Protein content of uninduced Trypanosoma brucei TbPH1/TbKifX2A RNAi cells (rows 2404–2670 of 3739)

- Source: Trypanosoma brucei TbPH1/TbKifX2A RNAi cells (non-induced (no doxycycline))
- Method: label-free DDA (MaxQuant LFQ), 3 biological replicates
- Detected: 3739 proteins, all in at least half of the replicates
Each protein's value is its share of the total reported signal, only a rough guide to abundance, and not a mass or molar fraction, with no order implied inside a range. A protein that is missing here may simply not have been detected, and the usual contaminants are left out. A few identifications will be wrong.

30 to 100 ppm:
gene	description
H2F1	REH2-associated factor 1
PIF5	ATP-dependent DNA helicase PIF5
REH2	RNA editing associated helicase 2
Tb11.01.2730	C2 domain-containing protein
Tb11.02.5380b	exosome complex exonuclease RRP44p homologue, putative
Tb11.1370	Uncharacterized protein
Tb11.v5.0736	ABC1 family, putative
Tb927.1.1030	Nucleolar protein 49
Tb927.1.3250	Domain of unknown function (DUF4456), putative
Tb927.1.3260	Uncharacterized protein
Tb927.1.4500	SNARE associated Golgi protein, putative
Tb927.1.4680	Kinetochore interacting protein 6
Tb927.10.10160	Kinetoplast polyadenylation factor 4
Tb927.10.10630	hypothetical protein, conserved
Tb927.10.11060	hypothetical protein, conserved
Tb927.10.11260	SSU ribosomal protein, mitochondrial, putative
Tb927.10.11270	RNA-binding protein, putative
Tb927.10.11510	hypothetical protein, conserved
Tb927.10.11610	SKP1-like protein
Tb927.10.12110	hypothetical protein, conserved
Tb927.10.12130	Ubiquitin family, putative
Tb927.10.12210	ribulose-5-phosphate 3-epimerase, putative
Tb927.10.1280	Domain of unknown function (DUF4499), putative
Tb927.10.12820	hypothetical protein, conserved
Tb927.10.13010	cAMP-dependent protein kinase catalytic subunit 3
Tb927.10.13300	Mitochondrial ribosomal protein S8
Tb927.10.13970	uracil-DNA glycosylase, putative
Tb927.10.14310	hypothetical protein, conserved
Tb927.10.14350	hypothetical protein, conserved
Tb927.10.14360	U2 small nuclear ribonucleoprotein 40K
Tb927.10.14590	Protein of unknown function (DUF1279), putative
Tb927.10.14610	leucine-rich repeat protein (LRRP), putative
Tb927.10.14640	Rtf2 RING-finger, putative
Tb927.10.15130	Vesicle-trafficking protein SEC22, putative
Tb927.10.1540	zinc finger protein family member, putative
Tb927.10.16150	ATP-dependent zinc metallopeptidase, putative
Tb927.10.1970	CHAT domain containing protein, putative
Tb927.10.210	GPI transamidase component GAA1
Tb927.10.2200	hypothetical protein, conserved
Tb927.10.2210	Peptidase C19, ubiquitin carboxyl-terminal hydrolase, putative
Tb927.10.260	BolA-like protein, putative
Tb927.10.3080	methionine biosynthetic protein, putative
Tb927.10.350	protein kinase PK4, putative
Tb927.10.3580	Mitochondrial SSU ribosomal protein, putative
Tb927.10.3590	hypothetical protein, conserved
Tb927.10.3630	hypothetical protein, conserved
Tb927.10.3810	Nucleoporin NUP65
Tb927.10.4050	serine palmitoyltransferase, putative
Tb927.10.4250	ADP-ribosylation factor-like 2, arl2
Tb927.10.430	peroxidase, putative
Tb927.10.5430	Flagellar C1a complex subunit C1a-32, putative
Tb927.10.5640	Gem-associated protein 2, putative
Tb927.10.5830	hypothetical protein, conserved
Tb927.10.5880	Proteophosphoglycan, putative
Tb927.10.5920	hypothetical protein, conserved
Tb927.10.6300	Mitochondrial ribosomal protein S5
Tb927.10.6610	chaperone protein DnaJ, putative
Tb927.10.6680	member of the NOL1/NOP2/sun family of proteins
Tb927.10.7120	hypothetical protein, conserved
Tb927.10.7290	Flagellar Member 2
Tb927.10.7580	Exportin-5, putative
Tb927.10.760	hypothetical protein, conserved
Tb927.10.7740	protein transport protein SEC23
Tb927.10.7910	RNA editing complex protein, putative
Tb927.10.7920	hypothetical protein, conserved
Tb927.10.8000	hypothetical protein, conserved
Tb927.10.8060	SET domain containing protein, putative
Tb927.10.8210	
Tb927.10.8820	hook complex protein, conserved
Tb927.10.9070	hypothetical protein, conserved
Tb927.10.960	U4/U6-specific protein PRP4
Tb927.10.9990	non-canonical purine NTP pyrophosphatase, RdgB/HAM1 family, putative
Tb927.11.10120	hypothetical protein, conserved
Tb927.11.10230	RNA polymerase-associated protein CDC73, putative
Tb927.11.10740	vacuolar sorting-associated protein-like, putative
Tb927.11.10880	hypothetical protein, conserved
Tb927.11.11120	hypothetical protein, conserved
Tb927.11.11435	dynein light chain type 1, putative
Tb927.11.12240	cysteine peptidase, Clan CA, family C19, putative
Tb927.11.12300	hypothetical protein, conserved
Tb927.11.12380	hypothetical protein, conserved
Tb927.11.12440	Plus-3 domain/Zinc finger, C3HC4 type (RING finger), putative
Tb927.11.1290	hypothetical protein, conserved
Tb927.11.13580	ubiquinone biosynthesis protein-like protein
Tb927.11.13670	hypothetical protein, conserved
Tb927.11.13710	hypothetical protein, conserved
Tb927.11.14170	hypothetical protein, conserved
Tb927.11.14210	conserved protein
Tb927.11.14360	mitochondrial carrier protein
Tb927.11.14580	Bifunctional Monophosphate RNA Kinase/RNA guanylyltransferase
Tb927.11.14750	PSP1 C-terminal conserved region, putative
Tb927.11.14760	Clustered mitochondria/Translation initiation factor eIF3 subunit 135, putative
Tb927.11.15350	RNA-binding protein, putative
Tb927.11.15430	U5 small nuclear ribonucleoprotein component, putative
Tb927.11.15820	iron superoxide dismutase C, mitochondrial
Tb927.11.15830	RNA methyltransferase, putative
Tb927.11.15860	L-Lysine transport protein, putative
Tb927.11.15940	hypothetical protein, conserved
Tb927.11.16110	integrin alpha chain protein, putative
Tb927.11.16340	Importin-beta N-terminal domain/HEAT-like repeat, putative
Tb927.11.1650	hypothetical protein, conserved
Tb927.11.1660	vesicular transport protein (CDC48 homologue), putative
Tb927.11.1680	vesicular-fusion protein SEC18, putative
Tb927.11.16880	leucine-rich repeat protein (LRRP), putative
Tb927.11.1960	leucine-rich repeat protein (LRRP), putative
Tb927.11.2070	Flagellum attachment zone protein 36
Tb927.11.230	cleavage and polyadenylation specificity factor subunit 2
Tb927.11.2640	Nucleolar protein 53
Tb927.11.2770	hypothetical protein, conserved
Tb927.11.3060	Phosphate transport (Pho88), putative
Tb927.11.3080	vesicular protein trafficking mediator, putative
Tb927.11.3360	Component of motile flagella 22
Tb927.11.3640	Mitochondrial ribosomal protein L27
Tb927.11.3840	hypothetical protein, conserved
Tb927.11.4000	hypothetical protein, conserved
Tb927.11.4860	Ring finger domain containing protein, putative
Tb927.11.5650	replication factor C, subunit 1, putative
Tb927.11.5970	phosphoinositide-specific phospholipase C
Tb927.11.6050	Flagellar-associated PapD-like, putative
Tb927.11.6820	hypothetical protein, conserved
Tb927.11.7190	hypothetical protein
Tb927.11.7310	RNA binding protein, putative
Tb927.11.7860	DNA replication licensing factor MCM2
Tb927.11.8120	protein transport protein SEC13, putative
Tb927.11.8290	DIS3-like exonuclease, putative
Tb927.11.850	Atypical serine/threonine protein kinase BUD32, putative
Tb927.11.910	hypothetical protein, conserved
Tb927.11.9490	CobW/HypB/UreG, nucleotide-binding domain containing protein, putative
Tb927.11.9750	Protein of unknown function (DUF498/DUF598), putative
Tb927.2.2340	Glycerophosphoryl diester phosphodiesterase family, putative
Tb927.2.3020	Component of motile flagella 76
Tb927.2.3440	cysteine peptidase, Clan CA, family C51, putative
Tb927.2.3720	ubiquitin-conjugating enzyme, putative
Tb927.2.3880	heterogeneous nuclear ribonucleoproteins F/H homologue
Tb927.2.4130	enoyl-CoA hydratase/Enoyl-CoA isomerase/3-hydroxyacyl-CoA dehydrogenase, putative
Tb927.2.4240	GTP binding protein, putative
Tb927.2.4650	hypothetical protein, conserved
Tb927.2.5230	CAMK family pseudokinase, putative
Tb927.2.5930	hypothetical protein, conserved
Tb927.2.5970	hypothetical protein, conserved
Tb927.3.1150	Conserved hypothetical ATP binding protein, putative
Tb927.3.1170	TAP42-like family, putative
Tb927.3.1200	hypothetical protein, conserved
Tb927.3.2210	KIF-1 binding protein C terminal, putative
Tb927.3.2340	Peroxisome biogenesis protein 2
Tb927.3.2980	Mitochondrial iron transporter
Tb927.3.3230	NOL1/NOP2/sun family, putative
Tb927.3.3660	NADH-ubiquinone oxidoreductase complex I subunit, putative
Tb927.3.5130	exonuclease, putative
Tb927.3.5270	DNA-directed RNA polymerases II subunit, putative
Tb927.3.5280	spliceosome-associated protein 49, putative
Tb927.3.5420	protein transport protein Sec24
Tb927.3.5610	Mitochondrial ribosomal protein L3
Tb927.4.1220	leucine-rich repeat protein (LRRP), putative
Tb927.4.1610	Tripartite attachment complex 40
Tb927.4.2230	dolichyl-P-Man:GDP-Man1GlcNAc2-PP-dolichyl alpha-1,3-mannosyltransferase, putative
Tb927.4.2300	hypothetical protein, conserved
Tb927.4.3670	CBF/Mak21 family, putative
Tb927.4.3680	protein phosphatase 2C, putative
Tb927.4.3930	amino acid transporter, putative
Tb927.4.4310	Nucleoporin NUP64
Tb927.4.4550	Purine-Responsive Element Binding Protein 1
Tb927.4.4600	mitochondrial ribosomal protein l43
Tb927.4.5000	Flagellum attachment zone protein 28
Tb927.4.5080	hypothetical protein, conserved
Tb927.4.5130	KH domain/Domain of unknown function (DUF1771)/Smr domain containing protein, putative
Tb927.4.890	small nuclear ribonucleoprotein sm d3
Tb927.5.1590	hypothetical protein, conserved
Tb927.5.2140	regulator of nonsense transcripts 1
Tb927.5.2370	hydrolase, alpha/beta fold family, putative
Tb927.5.2790	mitochondrial DNA polymerase beta-PAK
Tb927.5.3040	MIX protein
Tb927.5.3110	Mitochondrial ribosomal protein L49
Tb927.5.3190	hypothetical protein, conserved
Tb927.5.3510	structural maintenance of chromosome 3 , putative
Tb927.5.3640	Mitochondrial SSU ribosomal protein, putative
Tb927.5.3700	hypothetical protein, conserved
Tb927.5.4020	hypothetical protein
Tb927.5.4400	hypothetical protein, conserved
Tb927.5.970	class I transcription factor A, subunit 6
Tb927.6.2860	WD domain, G-beta repeat, putative
Tb927.6.3020	hypothetical protein, conserved
Tb927.6.3130	queuine tRNA-ribosyltransferase, putative
Tb927.6.3670	paraflagellar rod component, putative
Tb927.6.3930	LSU ribosomal protein, mitochondrial, putative
Tb927.6.4030	superoxide dismutase, putative
Tb927.6.4040	mitochondrial ribosomal protein L28
Tb927.6.4200	LSU ribosomal protein, mitochondrial, putative
Tb927.6.4380	Protein of unknown function (DUF544), putative
Tb927.6.4610	Ankyrin repeats (3 copies), putative
Tb927.6.4710	calmodulin, putative
Tb927.6.4930	thiosulfate sulfurtransferase, mitochondrial, putative
Tb927.6.5000	Protein of unknown function (DUF773), putative
Tb927.7.1100	hypothetical protein, conserved
Tb927.7.1170	RNA-binding protein Y14
Tb927.7.1460	hypothetical protein, conserved
Tb927.7.2450	SUMO-interacting motif-containing protein
Tb927.7.2760	Mitochondrial ribosomal protein L22
Tb927.7.2790	Component of motile flagella 10
Tb927.7.3080	Kinetochore interacting protein 4
Tb927.7.3470	p22 protein precursor, putative
Tb927.7.4340	Protein of unknown function (DUF1253), putative
Tb927.7.4990	hypothetical protein, conserved
Tb927.7.5820	Monooxygenase, putative
Tb927.7.6280	Domain of unknown function (DUF3508), putative
Tb927.7.6610	hypothetical protein, conserved
Tb927.7.6670	hypothetical protein, conserved
Tb927.7.6800	LSU ribosomal protein, mitochondrial, putative
Tb927.7.7080	Mitoribosomal SSU assembly factor 19
Tb927.7.7130	S-adenosyl-L-methionine-dependent tRNA 4-demethylwyosine synthase, putative
Tb927.7.820	dynein arm light chain, axonemal, putative
Tb927.8.2620	SUMO-interacting motif-containing protein
Tb927.8.2690	SET domain containing protein, putative
Tb927.8.2970	hypothetical protein, conserved
Tb927.8.3090	Cardiolipin-dependent protein 16kDa
Tb927.8.3110	Mitochondrial ribosomal protein S9
Tb927.8.3260	YceI-like domain containing protein, putative
Tb927.8.3270	hypothetical protein
Tb927.8.3310	Elongator-like Protein 3b
Tb927.8.3810	hypothetical protein, conserved
Tb927.8.3820	Stress granule protein
Tb927.8.3920	mms19 nucleotide excision repair protein homolog
Tb927.8.4370	hypothetical protein, conserved
Tb927.8.4610	Ras-related protein RabX1
Tb927.8.5040	EMG1/NEP1 methyltransferase, putative
Tb927.8.5290	WW domain containing protein, putative
Tb927.8.5560	NADH dehydrogenase (ubiquinone) 1 beta subcomplex subunit, putative
Tb927.8.5660	hypothetical protein, conserved
Tb927.8.5760	Ankyrin repeats (many copies)/Alpha/beta hydrolase family, putative
Tb927.8.6090	ubiquitin-protein ligase, putative
Tb927.8.6190	BolA-like protein, putative
Tb927.8.6910	cyclophilin, putative
Tb927.8.6920	hypothetical protein, conserved
Tb927.8.8220	amino acid transporter, putative
Tb927.8.8340	CRAL/TRIO domain containing protein, putative
Tb927.9.10160	MICOS complex subunit MIC60
Tb927.9.10200	hypothetical protein, conserved
Tb927.9.10250	small nuclear ribonucleoprotein Sm-F
Tb927.9.10490	Component of motile flagella 56
Tb927.9.10580	3-demethylubiquinone-9 3-methyltransferase, putative
Tb927.9.10710	hsp70 subfamily B suppressor 1
Tb927.9.10920	kinetoplastid kinetochore protein 3
Tb927.9.11110	U5 snRNA-associated splicing factor
Tb927.9.11120	Chromosome passenger complex (CPC) protein INCENP N terminal, putative
Tb927.9.11250	predicted WD40 repeat protein
Tb927.9.11660	NADH dehydrogenase (ubiquinone) 1 beta subcomplex subunit, putative
Tb927.9.11820	CRAL/TRIO domain containing protein, putative
Tb927.9.12390	hypothetical protein, conserved
Tb927.9.13330	hypothetical protein, conserved
Tb927.9.13610	helicase, putative
Tb927.9.14410	RNA 3-terminal phosphate cyclase, putative
Tb927.9.15240	ATP11 protein, putative
Tb927.9.1600	hypothetical protein, conserved
Tb927.9.1980	hypothetical protein, conserved
Tb927.9.2450	electon transport protein SCO1/SCO2, putative
Tb927.9.3640	LSU ribosomal protein, mitochondrial, putative
Tb927.9.3920	ribosomal protein S7, putative
Tb927.9.4360	RNA-editing ligase 1, mitochondrial
Tb927.9.4850	leucine-rich repeat protein (LRRP), putative
Tb927.9.5460	Eukaryotic translation initiation factor 4 gamma 2
Tb927.9.7170	Mitochondrial ribosomal protein L47
Tb927.9.7540	cysteine peptidase, Clan CA, family C2, putative
Tb927.9.8210	Peptide deformylase 2
Tb927.9.8290	mitochondrial ribosomal protein l30
Tb927.9.8780	CCA tRNA nucleotidyltransferase
Tb927.9.9020	ribosome-interacting GTPase 2, putative
TTC29	Tetratricopeptide repeat protein 29